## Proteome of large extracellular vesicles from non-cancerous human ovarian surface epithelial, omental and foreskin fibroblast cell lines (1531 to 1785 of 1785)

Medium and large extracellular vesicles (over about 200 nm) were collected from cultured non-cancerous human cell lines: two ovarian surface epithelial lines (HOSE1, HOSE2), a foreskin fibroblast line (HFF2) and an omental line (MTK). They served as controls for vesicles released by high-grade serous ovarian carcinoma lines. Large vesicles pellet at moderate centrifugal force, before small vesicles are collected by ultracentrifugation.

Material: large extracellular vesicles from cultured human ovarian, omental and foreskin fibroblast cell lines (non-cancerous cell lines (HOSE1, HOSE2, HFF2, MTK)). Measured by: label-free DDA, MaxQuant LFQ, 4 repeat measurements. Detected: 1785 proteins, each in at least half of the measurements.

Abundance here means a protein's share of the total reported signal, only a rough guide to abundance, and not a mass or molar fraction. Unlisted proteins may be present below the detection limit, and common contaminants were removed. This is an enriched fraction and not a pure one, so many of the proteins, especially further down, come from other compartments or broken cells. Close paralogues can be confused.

| Rank | Gene | Protein name | Amount (ppm) | Detected in | Known location |
| --- | --- | --- | --- | --- | --- |
| 1531 | LTBP1 | Latent-transforming growth factor beta-binding protein 1 | 19 | 2/4 | secreted and extracellular space |
| 1532 | DNAJC8 | DnaJ homolog subfamily C member 8 | 19 | 2/4 | nucleus |
| 1533 | PPP6C | Serine/threonine-protein phosphatase 6 catalytic subunit | 19 | 2/4 | mitochondrion and cytoplasm |
| 1534 | POLR2C | DNA-directed RNA polymerase II subunit RPB3 | 19 | 2/4 | nucleus |
| 1535 | STAU1 | Double-stranded RNA-binding protein Staufen homolog 1 | 19 | 3/4 | cytoplasm and rough endoplasmic reticulum |
| 1536 | P3H4 | Endoplasmic reticulum protein SC65 | 19 | 2/4 | endoplasmic reticulum |
| 1537 | B4GALT1 | Beta-1,4-galactosyltransferase 1 | 19 | 2/4 | Golgi and cell membrane |
| 1538 | CPD | Carboxypeptidase D | 19 | 3/4 | cell membrane |
| 1539 | AGPS | Alkyldihydroxyacetonephosphate synthase, peroxisomal | 19 | 2/4 | peroxisome |
| 1540 | FDX1 | Adrenodoxin, mitochondrial | 19 | 2/4 | mitochondrion |
| 1541 | SQSTM1 | Sequestosome-1 | 19 | 2/4 | cytoplasmic vesicle and autophagosome |
| 1542 | PPA2 | Inorganic pyrophosphatase 2, mitochondrial | 19 | 2/4 | mitochondrion |
| 1543 | TTYH3 | Protein tweety homolog 3 | 19 | 3/4 | cell membrane |
| 1544 | LSS | Lanosterol synthase | 19 | 2/4 | endoplasmic reticulum |
| 1545 | IRGQ | Immunity-related GTPase family Q protein | 18 | 2/4 | lysosome and cytoplasmic vesicle |
| 1546 | PSPH | Phosphoserine phosphatase | 18 | 2/4 | cytoplasm and cytosol |
| 1547 | NT5DC1 | 5'-nucleotidase domain-containing protein 1 | 18 | 2/4 |  |
| 1548 | DPP9 | Dipeptidyl peptidase 9 | 18 | 2/4 | cytoplasm and cytosol |
| 1549 | NID2 | Nidogen-2 | 18 | 2/4 | secreted and extracellular space |
| 1550 | PIP4K2A | Phosphatidylinositol 5-phosphate 4-kinase type-2 alpha | 18 | 2/4 | cell membrane and nucleus |
| 1551 | DDX5 | Probable ATP-dependent RNA helicase DDX5 | 18 | 2/4 | nucleus and nucleolus |
| 1552 | EFTUD2 | 116 kDa U5 small nuclear ribonucleoprotein component | 18 | 3/4 | nucleus |
| 1553 | RCC2 | Protein RCC2 | 18 | 2/4 | nucleus and nucleolus |
| 1554 | LAMB2 | Laminin subunit beta-2 | 18 | 3/4 | secreted and extracellular space |
| 1555 | DHX15 | ATP-dependent RNA helicase DHX15 | 18 | 2/4 | nucleus and nucleolus |
| 1556 | RAB34 | Ras-related protein Rab-34 | 18 | 3/4 | cytoplasm and Golgi |
| 1557 | GGCT | Gamma-glutamylcyclotransferase | 18 | 2/4 |  |
| 1558 | TMEM132A | Transmembrane protein 132A | 18 | 2/4 | Golgi and endoplasmic reticulum |
| 1559 | FKBP3 | Peptidyl-prolyl cis-trans isomerase FKBP3 | 18 | 2/4 | nucleus |
| 1560 | ARHGEF2 | Rho guanine nucleotide exchange factor 2 | 18 | 2/4 | cytoplasm and cytoskeleton |
| 1561 | ALDH2 | Aldehyde dehydrogenase, mitochondrial | 18 | 2/4 | mitochondrion |
| 1562 | RGS20 | Regulator of G-protein signaling 20 | 18 | 2/4 | membrane and nucleus |
| 1563 | PCDHGB5 | Protocadherin gamma-B5 | 17 | 2/4 | cell membrane |
| 1564 | ITGA4 | Integrin alpha-4 | 17 | 3/4 | membrane |
| 1565 | LAMA5 | Laminin subunit alpha-5 | 17 | 3/4 | secreted and extracellular space |
| 1566 | ABCF1 | ATP-binding cassette sub-family F member 1 | 17 | 2/4 | cytoplasm and nucleus |
| 1567 | UCHL3 | Ubiquitin carboxyl-terminal hydrolase isozyme L3 | 17 | 2/4 | cytoplasm |
| 1568 | LZIC | Protein LZIC | 17 | 2/4 |  |
| 1569 | GIT2 | ARF GTPase-activating protein GIT2 | 17 | 2/4 |  |
| 1570 | CHID1 | Chitinase domain-containing protein 1 | 17 | 2/4 | secreted and lysosome |
| 1571 | KIF23 | Kinesin-like protein KIF23 | 17 | 3/4 | nucleus and cytoplasm |
| 1572 | TENM2 | Teneurin-2 | 17 | 2/4 | cell membrane and presynaptic cell membrane |
| 1573 | MAPK14 | Mitogen-activated protein kinase 14 | 17 | 2/4 | cytoplasm and nucleus |
| 1574 | VPS37C | Vacuolar protein sorting-associated protein 37C | 17 | 2/4 | late endosome membrane |
| 1575 | ADPGK | ADP-dependent glucokinase | 17 | 2/4 | secreted |
| 1576 | CEMIP2 | Cell surface hyaluronidase CEMIP2 | 17 | 3/4 | cell membrane |
| 1577 | CACNA2D1 | Voltage-dependent calcium channel subunit alpha-2/delta-1 | 17 | 3/4 | membrane and cell membrane |
| 1578 | ARL1 | ADP-ribosylation factor-like protein 1 | 17 | 2/4 | Golgi and membrane |
| 1579 | SIL1 | Nucleotide exchange factor SIL1 | 17 | 2/4 | endoplasmic reticulum |
| 1580 | PYCR1 | Pyrroline-5-carboxylate reductase 1, mitochondrial | 17 | 2/4 | mitochondrion |
| 1581 | SLC7A11 | Cystine/glutamate transporter | 17 | 2/4 | cell membrane and cell projection |
| 1582 | SLC12A4 | Solute carrier family 12 member 4 | 17 | 2/4 | cell membrane |
| 1583 | OGA | Protein O-GlcNAcase | 17 | 2/4 | nucleus and cytoplasm |
| 1584 | UAP1 | UDP-N-acetylhexosamine pyrophosphorylase | 17 | 2/4 | cytoplasm and cytosol |
| 1585 | FKBP15 | FK506-binding protein 15 | 17 | 2/4 | cytoplasm and cell projection |
| 1586 | PNMA2 | Paraneoplastic antigen Ma2 | 17 | 3/4 | nucleus and nucleolus |
| 1587 | YES1 | Tyrosine-protein kinase Yes | 17 | 3/4 | cell membrane and cytoplasm |
| 1588 | DNAJC5 | DnaJ homolog subfamily C member 5 | 16 | 2/4 | cytoplasm and cytosol |
| 1589 | AFDN | Afadin | 16 | 2/4 | cell junction and adherens junction |
| 1590 | TRPV2 | Transient receptor potential cation channel subfamily V member 2 | 16 | 2/4 | cell membrane and cytoplasm |
| 1591 | SKIC8 | Superkiller complex protein 8 | 16 | 2/4 | nucleus and cytoplasm |
| 1592 | IDH2 | Isocitrate dehydrogenase [NADP], mitochondrial | 16 | 2/4 | mitochondrion |
| 1593 | ELMO2 | Engulfment and cell motility protein 2 | 16 | 2/4 | cytoplasm and cytosol |
| 1594 | STXBP3 | Syntaxin-binding protein 3 | 16 | 4/4 | cytoplasm and cytosol |
| 1595 | SEPTIN8 | Septin-8 | 16 | 2/4 | cytoplasm and cytoskeleton |
| 1596 | ADAM9 | Disintegrin and metalloproteinase domain-containing protein 9 | 16 | 4/4 | cell membrane and secreted |
| 1597 | ROCK2 | Rho-associated protein kinase 2 | 16 | 2/4 | cytoplasm and cell membrane |
| 1598 | POSTN | Periostin | 16 | 3/4 | Golgi and secreted |
| 1599 | SIRPA | Tyrosine-protein phosphatase non-receptor type substrate 1 | 16 | 3/4 | membrane |
| 1600 | CDC42BPA | Serine/threonine-protein kinase MRCK alpha | 16 | 2/4 | cytoplasm and cell projection |
| 1601 | ANO6 | Anoctamin-6 | 16 | 3/4 | cell membrane |
| 1602 | HOOK3 | Protein Hook homolog 3 | 16 | 2/4 | cytoplasm and cytoskeleton |
| 1603 | RRM2B | Ribonucleoside-diphosphate reductase subunit M2 B | 16 | 2/4 | cytoplasm and nucleus |
| 1604 | METAP2 | Methionine aminopeptidase 2 | 15 | 2/4 | cytoplasm |
| 1605 | NCKAP1 | Nck-associated protein 1 | 15 | 3/4 | cell membrane and cell projection |
| 1606 | STRN3 | Striatin-3 | 15 | 2/4 | cytoplasm and membrane |
| 1607 | DDX1 | ATP-dependent RNA helicase DDX1 | 15 | 2/4 | nucleus and cytoplasm |
| 1608 | GRHPR | Glyoxylate reductase/hydroxypyruvate reductase | 15 | 2/4 |  |
| 1609 | EHD2 | EH domain-containing protein 2 | 15 | 4/4 | cell membrane and membrane |
| 1610 | KPNA2 | Importin subunit alpha-1 | 15 | 2/4 | cytoplasm and nucleus |
| 1611 | DRG1 | Developmentally-regulated GTP-binding protein 1 | 15 | 2/4 | nucleus and cytoplasm |
| 1612 | GART | Trifunctional purine biosynthetic protein adenosine-3 | 15 | 3/4 |  |
| 1613 | DPP7 | Dipeptidyl peptidase 2 | 15 | 2/4 | lysosome and cytoplasmic vesicle |
| 1614 | EXOSC2 | Exosome complex component RRP4 | 15 | 2/4 | cytoplasm and nucleus |
| 1615 | UTRN | Utrophin | 15 | 2/4 | postsynaptic cell membrane and cytoplasm |
| 1616 | TM9SF2 | Transmembrane 9 superfamily member 2 | 15 | 2/4 | endosome membrane and Golgi |
| 1617 | TGFB1 | Transforming growth factor beta-1 proprotein | 15 | 2/4 | secreted and extracellular space |
| 1618 | TNFSF4 | Tumor necrosis factor ligand superfamily member 4 | 15 | 2/4 | membrane |
| 1619 | DDRGK1 | DDRGK domain-containing protein 1 | 15 | 3/4 | endoplasmic reticulum |
| 1620 | ETFB | Electron transfer flavoprotein subunit beta | 14 | 2/4 | mitochondrion |
| 1621 | LYPLA1 | Acyl-protein thioesterase 1 | 14 | 2/4 | cytoplasm and cell membrane |
| 1622 | RPRD1B | Regulation of nuclear pre-mRNA domain-containing protein 1B | 14 | 2/4 | nucleus |
| 1623 | IL1B | Interleukin-1 beta | 14 | 2/4 | cytoplasm and cytosol |
| 1624 | CHMP2A | Charged multivesicular body protein 2a | 14 | 2/4 | late endosome membrane and nucleus |
| 1625 | GCN1 | Stalled ribosome sensor GCN1 | 14 | 3/4 | cytoplasm |
| 1626 | CUL2 | Cullin-2 | 14 | 2/4 | nucleus |
| 1627 | IFT57 | Intraflagellar transport protein 57 homolog | 14 | 2/4 | cell projection and cilium |
| 1628 | ASNS | Asparagine synthetase [glutamine-hydrolyzing] | 14 | 2/4 |  |
| 1629 | FUCA2 | Plasma alpha-L-fucosidase | 14 | 2/4 | secreted |
| 1630 | NAA25 | N-alpha-acetyltransferase 25, NatB auxiliary subunit | 14 | 2/4 | cytoplasm |
| 1631 | SRSF11 | Serine/arginine-rich splicing factor 11 | 14 | 2/4 | nucleus |
| 1632 | PTK2 | Focal adhesion kinase 1 | 14 | 2/4 | cell junction and focal adhesion |
| 1633 | STMN1 | Stathmin | 14 | 2/4 | cytoplasm and cytoskeleton |
| 1634 | VAMP7 | Vesicle-associated membrane protein 7 | 14 | 2/4 | cytoplasmic vesicle and secretory vesicle membrane |
| 1635 | ACBD3 | Golgi resident protein GCP60 | 14 | 2/4 | Golgi and mitochondrion |
| 1636 | CDK5RAP3 | CDK5 regulatory subunit-associated protein 3 | 14 | 2/4 | endoplasmic reticulum and cytoplasm |
| 1637 | SMC3 | Structural maintenance of chromosomes protein 3 | 14 | 2/4 | nucleus and chromosome |
| 1638 | EOGT | EGF domain-specific O-linked N-acetylglucosamine transferase | 13 | 2/4 | endoplasmic reticulum |
| 1639 | PMPCA | Mitochondrial-processing peptidase subunit alpha | 13 | 2/4 | mitochondrion |
| 1640 | ZC3HAV1 | Zinc finger CCCH-type antiviral protein 1 | 13 | 2/4 | cytoplasm and nucleus |
| 1641 | SNX3 | Sorting nexin-3 | 13 | 2/4 | early endosome and cytoplasmic vesicle |
| 1642 | SEC11A | Signal peptidase complex catalytic subunit SEC11A | 13 | 2/4 | endoplasmic reticulum |
| 1643 | SPRYD4 | SPRY domain-containing protein 4 | 13 | 2/4 |  |
| 1644 | PPME1 | Protein phosphatase methylesterase 1 | 13 | 2/4 |  |
| 1645 | TSPAN6 | Tetraspanin-6 | 13 | 3/4 | membrane |
| 1646 | PSMD5 | 26S proteasome non-ATPase regulatory subunit 5 | 13 | 3/4 |  |
| 1647 | FXR1 | RNA-binding protein FXR1 | 13 | 2/4 | cytoplasm and cytoplasmic ribonucleoprotein granule |
| 1648 | ME3 | NADP-dependent malic enzyme, mitochondrial | 13 | 2/4 | mitochondrion |
| 1649 | INPP1 | Inositol polyphosphate 1-phosphatase | 13 | 2/4 |  |
| 1650 | RRP9 | U3 small nucleolar RNA-interacting protein 2 | 13 | 3/4 | nucleus and nucleolus |
| 1651 | RSL1D1 | Ribosomal L1 domain-containing protein 1 | 13 | 2/4 | nucleus and nucleolus |
| 1652 | FUT11 | GDP-fucose protein O-fucosyltransferase 4 | 13 | 2/4 | endoplasmic reticulum |
| 1653 | RAP1GDS1 | Rap1 GTPase-GDP dissociation stimulator 1 | 13 | 2/4 | cytoplasm and cytosol |
| 1654 | PPP1R14B | Protein phosphatase 1 regulatory subunit 14B | 13 | 2/4 | cytoplasm |
| 1655 | HNRNPH2 | Heterogeneous nuclear ribonucleoprotein H2 | 13 | 2/4 | nucleus and nucleoplasm |
| 1656 | SRPX | Sushi repeat-containing protein SRPX | 13 | 2/4 | cell surface |
| 1657 | STXBP5 | Syntaxin-binding protein 5 | 13 | 2/4 | cytoplasm and cell membrane |
| 1658 | CUL5 | Cullin-5 | 13 | 2/4 | nucleus |
| 1659 | RAD23A | UV excision repair protein RAD23 homolog A | 13 | 2/4 | nucleus |
| 1660 | VAC14 | Protein VAC14 homolog | 12 | 2/4 | endosome membrane and microsome membrane |
| 1661 | UBE2Z | Ubiquitin-conjugating enzyme E2 Z | 12 | 2/4 | cytoplasm and nucleus |
| 1662 | LAMA4 | Laminin subunit alpha-4 | 12 | 3/4 | secreted and extracellular space |
| 1663 | UBA3 | NEDD8-activating enzyme E1 catalytic subunit | 12 | 2/4 |  |
| 1664 | SCYL2 | SCY1-like protein 2 | 12 | 2/4 | cytoplasmic vesicle and clathrin-coated vesicle |
| 1665 | CHMP5 | Charged multivesicular body protein 5 | 12 | 2/4 | cytoplasm and cytosol |
| 1666 | PFAS | Phosphoribosylformylglycinamidine synthase | 12 | 2/4 | cytoplasm |
| 1667 | UBA6 | Ubiquitin-like modifier-activating enzyme 6 | 12 | 2/4 |  |
| 1668 | P4HTM | Transmembrane prolyl 4-hydroxylase | 12 | 2/4 | endoplasmic reticulum |
| 1669 | KYNU | Kynureninase | 12 | 2/4 | cytoplasm and cytosol |
| 1670 | MAN2A1 | Alpha-mannosidase 2 | 12 | 2/4 | Golgi |
| 1671 | CBS | Cystathionine beta-synthase | 12 | 2/4 | cytoplasm and nucleus |
| 1672 | MEAK7 | MTOR-associated protein MEAK7 | 12 | 2/4 | membrane and cytoplasm |
| 1673 | GMPPA | Mannose-1-phosphate guanylyltransferase regulatory subunit alpha | 12 | 2/4 | cytoplasm |
| 1674 | NT5DC3 | 5'-nucleotidase domain-containing protein 3 | 12 | 2/4 |  |
| 1675 | RAB5B | Ras-related protein Rab-5B | 12 | 2/4 | cell membrane and early endosome membrane |
| 1676 | BABAM1 | BRISC and BRCA1-A complex member 1 | 11 | 2/4 | cytoplasm and nucleus |
| 1677 | HPCAL1 | Hippocalcin-like protein 1 | 11 | 2/4 | membrane |
| 1678 | GOLT1B | Vesicle transport protein GOT1B | 11 | 2/4 | Golgi |
| 1679 | ALDH1B1 | Aldehyde dehydrogenase X, mitochondrial | 11 | 2/4 | mitochondrion |
| 1680 | DDR2 | Discoidin domain-containing receptor 2 | 11 | 2/4 | cell membrane |
| 1681 | SNX6 | Sorting nexin-6 | 11 | 2/4 | early endosome and early endosome membrane |
| 1682 | SAFB | Scaffold attachment factor B1 | 11 | 2/4 | nucleus |
| 1683 | VPS25 | Vacuolar protein-sorting-associated protein 25 | 11 | 2/4 | cytoplasm and endosome membrane |
| 1684 | USP7 | Ubiquitin carboxyl-terminal hydrolase 7 | 11 | 2/4 | nucleus and cytoplasm |
| 1685 | UXS1 | UDP-glucuronic acid decarboxylase 1 | 11 | 2/4 | Golgi |
| 1686 | UNC5B | Netrin receptor UNC5B | 11 | 2/4 | cell membrane and membrane raft |
| 1687 | GJA1 | Gap junction alpha-1 protein | 11 | 2/4 | cell membrane and cell junction |
| 1688 | RAB23 | Ras-related protein Rab-23 | 11 | 2/4 | cell membrane and cytoplasm |
| 1689 | TES | Testin | 11 | 2/4 | cytoplasm and cell junction |
| 1690 | OPA1 | Dynamin-like GTPase OPA1, mitochondrial | 11 | 2/4 | mitochondrion |
| 1691 | DCHS1 | Protocadherin-16 | 11 | 2/4 | cell membrane |
| 1692 | EIF4G2 | Eukaryotic translation initiation factor 4 gamma 2 | 11 | 2/4 |  |
| 1693 | BTN2A1 | Butyrophilin subfamily 2 member A1 | 10 | 3/4 | membrane |
| 1694 | TEK | Angiopoietin-1 receptor | 10 | 2/4 | cell membrane and cell junction |
| 1695 | ADK | Adenosine kinase | 10 | 2/4 | nucleus and cytoplasm |
| 1696 | HUWE1 | E3 ubiquitin-protein ligase HUWE1 | 10 | 2/4 | cytoplasm and nucleus |
| 1697 | GPHN | Gephyrin | 10 | 2/4 | postsynaptic cell membrane and cell membrane |
| 1698 | PARP1 | Poly [ADP-ribose] polymerase 1 | 10 | 3/4 | chromosome and nucleus |
| 1699 | VPS37B | Vacuolar protein sorting-associated protein 37B | 10 | 2/4 | late endosome membrane |
| 1700 | PDAP1 | 28 kDa heat- and acid-stable phosphoprotein | 10 | 2/4 |  |
| 1701 | NDUFA8 | NADH dehydrogenase [ubiquinone] 1 alpha subcomplex subunit 8 | 10 | 2/4 | mitochondrion |
| 1702 | SLC16A1 | Monocarboxylate transporter 1 | 10 | 2/4 | cell membrane and basolateral cell membrane |
| 1703 | NADSYN1 | Glutamine-dependent NAD(+) synthetase | 10 | 2/4 |  |
| 1704 | BPNT1 | 3'(2'),5'-bisphosphate nucleotidase 1 | 10 | 2/4 |  |
| 1705 | LARP1 | La-related protein 1 | 9.9 | 2/4 | cytoplasm and cytoplasmic granule |
| 1706 | TIGAR | Fructose-2,6-bisphosphatase TIGAR | 9.9 | 2/4 | cytoplasm and nucleus |
| 1707 | GIPC1 | PDZ domain-containing protein GIPC1 | 9.9 | 2/4 | cytoplasm and membrane |
| 1708 | GCLC | Glutamate--cysteine ligase catalytic subunit | 9.9 | 2/4 |  |
| 1709 | HDHD2 | Haloacid dehalogenase-like hydrolase domain-containing protein 2 | 9.8 | 2/4 |  |
| 1710 | PRPS1 | Ribose-phosphate pyrophosphokinase 1 | 9.5 | 2/4 |  |
| 1711 | APRT | Adenine phosphoribosyltransferase | 9.5 | 3/4 | cytoplasm |
| 1712 | SEC24A | Protein transport protein Sec24A | 9.5 | 2/4 | cytoplasmic vesicle and copii-coated vesicle membrane |
| 1713 | ADPRS | ADP-ribosylhydrolase ARH3 | 9.4 | 2/4 | nucleus and cytoplasm |
| 1714 | C11orf54 | Ester hydrolase C11orf54 | 9.3 | 2/4 | nucleus and cytoplasm |
| 1715 | NOMO1/NOMO2/NOMO3 | BOS complex subunit NOMO1 | 9.2 | 2/4 | endoplasmic reticulum |
| 1716 | PXN | Paxillin | 9.1 | 2/4 | cytoplasm and cytoskeleton |
| 1717 | DAAM1 | Disheveled-associated activator of morphogenesis 1 | 9 | 2/4 | cytoplasm and cytoskeleton |
| 1718 | PPFIBP1 | Liprin-beta-1 | 8.9 | 2/4 | cytoplasm and cell cortex |
| 1719 | RALB | Ras-related protein Ral-B | 8.9 | 2/4 | cell membrane and midbody |
| 1720 | USP39 | Ubiquitin carboxyl-terminal hydrolase 39 | 8.8 | 2/4 | nucleus |
| 1721 | PTP4A1 | Protein tyrosine phosphatase type IVA 1 | 8.8 | 2/4 | cell membrane and early endosome |
| 1722 | EXOSC7 | Exosome complex component RRP42 | 8.8 | 2/4 | nucleus and nucleolus |
| 1723 | F3 | Tissue factor | 8.8 | 2/4 | membrane and secreted |
| 1724 | ZWILCH | Protein zwilch homolog | 8.7 | 2/4 | chromosome and centromere |
| 1725 | ANXA3 | Annexin A3 | 8.7 | 2/4 |  |
| 1726 | DHPS | Deoxyhypusine synthase | 8.6 | 2/4 |  |
| 1727 | RABGGTA | Geranylgeranyl transferase type-2 subunit alpha | 8.5 | 2/4 |  |
| 1728 | SLC7A1 | High affinity cationic amino acid transporter 1 | 8.5 | 2/4 | cell membrane |
| 1729 | EPHB4 | Ephrin type-B receptor 4 | 8.5 | 2/4 | cell membrane |
| 1730 | GOLGA7 | Golgin subfamily A member 7 | 8.4 | 2/4 | Golgi |
| 1731 | COPS7A | COP9 signalosome complex subunit 7a | 8.3 | 2/4 | cytoplasm and nucleus |
| 1732 | PIK3R1 | Phosphatidylinositol 3-kinase regulatory subunit alpha | 8.3 | 2/4 |  |
| 1733 | SNTB2 | Beta-2-syntrophin | 8.2 | 2/4 | membrane and cytoplasmic vesicle |
| 1734 | DPY30 | Protein dpy-30 homolog | 8.1 | 2/4 | nucleus and Golgi |
| 1735 | AMDHD2 | N-acetylglucosamine-6-phosphate deacetylase | 7.9 | 2/4 |  |
| 1736 | UBE2A | Ubiquitin-conjugating enzyme E2 A | 7.8 | 2/4 | late endosome and lysosome |
| 1737 | FAF2 | FAS-associated factor 2 | 7.8 | 2/4 | cytoplasm and lipid droplet |
| 1738 | VPS33A | Vacuolar protein sorting-associated protein 33A | 7.7 | 2/4 | cytoplasmic vesicle and late endosome membrane |
| 1739 | SLC4A7 | Sodium bicarbonate cotransporter 3 | 7.7 | 2/4 | basolateral cell membrane and apical cell membrane |
| 1740 | AKR1C3 | Aldo-keto reductase family 1 member C3 | 7.6 | 2/4 | cytoplasm |
| 1741 | MTREX | Exosome RNA helicase MTR4 | 7.6 | 2/4 | nucleus and nucleoplasm |
| 1742 | SEC61A1 | Protein transport protein Sec61 subunit alpha isoform 1 | 7.5 | 2/4 | endoplasmic reticulum |
| 1743 | CLMP | CXADR-like membrane protein | 7.4 | 2/4 | cell junction and tight junction |
| 1744 | NT5C | 5'(3')-deoxyribonucleotidase, cytosolic type | 7.3 | 2/4 | cytoplasm |
| 1745 | STT3B | Dolichyl-diphosphooligosaccharide--protein glycosyltransferase subunit STT3B | 7.2 | 2/4 | endoplasmic reticulum |
| 1746 | HIBCH | 3-hydroxyisobutyryl-CoA hydrolase, mitochondrial | 7 | 3/4 | mitochondrion |
| 1747 | HSPBP1 | Hsp70-binding protein 1 | 6.9 | 2/4 |  |
| 1748 | RECK | Reversion-inducing cysteine-rich protein with Kazal motifs | 6.9 | 3/4 | cell membrane |
| 1749 | SCRIB | Protein scribble homolog | 6.8 | 3/4 | cell membrane and cell junction |
| 1750 | SSC5D | Soluble scavenger receptor cysteine-rich domain-containing protein SSC5D | 6.6 | 2/4 | secreted and cytoplasm |
| 1751 | IGBP1 | Immunoglobulin-binding protein 1 | 6.3 | 2/4 | cytoplasm |
| 1752 | STK10 | Serine/threonine-protein kinase 10 | 6.3 | 2/4 | cell membrane |
| 1753 | PTGS1 | Prostaglandin G/H synthase 1 | 6.2 | 2/4 | microsome membrane and endoplasmic reticulum |
| 1754 | PDE8A | High affinity cAMP-specific and IBMX-insensitive 3',5'-cyclic phosphodiesterase 8A | 6 | 2/4 |  |
| 1755 | DSP | Desmoplakin | 6 | 2/4 | cell junction and desmosome |
| 1756 | MRI1 | Methylthioribose-1-phosphate isomerase | 5.9 | 2/4 | nucleus and cytoplasm |
| 1757 | PALS2 | Protein PALS2 | 5.9 | 2/4 | membrane |
| 1758 | ECPAS | Proteasome adapter and scaffold protein ECM29 | 5.9 | 2/4 | endoplasmic reticulum and endosome |
| 1759 | HIGD1A | HIG1 domain family member 1A, mitochondrial | 5.8 | 2/4 | mitochondrion |
| 1760 | DIAPH1 | Protein diaphanous homolog 1 | 5.8 | 2/4 | cell membrane and cell projection |
| 1761 | ATRN | Attractin | 5.7 | 2/4 | cell membrane and secreted |
| 1762 | ARHGAP17 | Rho GTPase-activating protein 17 | 5.6 | 2/4 | membrane and cytoplasm |
| 1763 | CD2AP | CD2-associated protein | 5.5 | 2/4 | cytoplasm and cytoskeleton |
| 1764 | VIRMA | Protein virilizer homolog | 5.5 | 2/4 | nucleus and nucleoplasm |
| 1765 | MOXD1 | DBH-like monooxygenase protein 1 | 5.5 | 3/4 | endoplasmic reticulum |
| 1766 | LAMTOR4 | Ragulator complex protein LAMTOR4 | 4.6 | 2/4 | lysosome |
| 1767 | MYO1E | Unconventional myosin-Ie | 4.6 | 2/4 | cytoplasm and cytoskeleton |
| 1768 | CKAP5 | Cytoskeleton-associated protein 5 | 4.4 | 2/4 | cytoplasm and cytoskeleton |
| 1769 | MMS19 | MMS19 nucleotide excision repair protein homolog | 3.9 | 2/4 | nucleus and cytoplasm |
| 1770 | ISYNA1 | Inositol-3-phosphate synthase 1 | 3.7 | 2/4 | cytoplasm |
| 1771 | NPC1 | NPC intracellular cholesterol transporter 1 | 3.5 | 2/4 | late endosome membrane and lysosome |
| 1772 | TAOK1 | Serine/threonine-protein kinase TAO1 | 3.4 | 2/4 | cytoplasm |
| 1773 | VCAN | Versican core protein | 3.3 | 3/4 | secreted and extracellular space |
| 1774 | GSTT1 | Glutathione S-transferase theta-1 | 3.1 | 2/4 | cytoplasm |
| 1775 | TNS1 | Tensin-1 | 3 | 2/4 | cell surface and cell junction |
| 1776 | SRGAP2 | SLIT-ROBO Rho GTPase-activating protein 2 | 2.8 | 2/4 | cell membrane and cell projection |
| 1777 | DDX21 | Nucleolar RNA helicase 2 | 2.8 | 2/4 | nucleus and nucleolus |
| 1778 | CCDC47 | PAT complex subunit CCDC47 | 2.5 | 2/4 | endoplasmic reticulum and rough endoplasmic reticulum membrane |
| 1779 | NPLOC4 | Nuclear protein localization protein 4 homolog | 2.1 | 2/4 | cytoplasm and cytosol |
| 1780 | CD248 | Endosialin | 2.1 | 2/4 | membrane |
| 1781 | ENPP1 | Ectonucleotide pyrophosphatase/phosphodiesterase family member 1 | 1.8 | 2/4 | cell membrane and basolateral cell membrane |
| 1782 | ERBIN | Erbin | 1.8 | 2/4 | cell junction and hemidesmosome |
| 1783 | ATP13A3 | Polyamine-transporting ATPase 13A3 | 1.7 | 2/4 | recycling endosome membrane and early endosome membrane |
| 1784 | SEC23B | Protein transport protein Sec23B | 1.3 | 2/4 | cytoplasmic vesicle and copii-coated vesicle membrane |
| 1785 | CES2 | Cocaine esterase | 0.96 | 2/4 | endoplasmic reticulum |